## PF3D7_1219100 (Clathrin heavy chain) in Plasmodium falciparum

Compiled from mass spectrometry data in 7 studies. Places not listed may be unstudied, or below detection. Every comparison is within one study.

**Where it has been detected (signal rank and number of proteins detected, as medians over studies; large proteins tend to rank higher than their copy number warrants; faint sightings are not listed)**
* cultured cells [no. 220 of 3500 (3 studies, 150 to 520)]
* asexual blood stage (Plasmodium falciparum with Homo sapiens) [no. 330 of 5900 (1 study)]
* cultured cells (Plasmodium falciparum with Homo sapiens) [no. 320 of 2500 (1 study)]
* gametocytes [no. 560 of 4300 (1 study)]
* stage V gametocytes [no. 970 of 2300 (1 study)]

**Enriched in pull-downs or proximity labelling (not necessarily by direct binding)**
* rapalog vs no rapalog (C-terminal miniTurbo), in streptavidin pull-downs from asynchronous blood-stage Plasmodium falciparum parasites with endogenously tagged AP1 mu subunit and C-terminally fused miniTurbo: 9x (n=2)
* rapalog vs no rapalog (N-terminal miniTurbo), in streptavidin pull-downs from asynchronous blood-stage Plasmodium falciparum parasites with endogenously tagged AP1 mu subunit and N-terminally fused miniTurbo: 13x (n=2)
* rapalog vs no rapalog (C-terminal miniTurbo), in streptavidin pull-downs from asynchronous blood-stage Plasmodium falciparum parasites with endogenously tagged AP4 mu subunit and C-terminally fused miniTurbo: 6.8x (n=2)
* rapalog vs no rapalog (N-terminal miniTurbo), in streptavidin pull-downs from asynchronous blood-stage Plasmodium falciparum parasites with endogenously tagged AP4 mu subunit and N-terminally fused miniTurbo: 9.5x (n=2)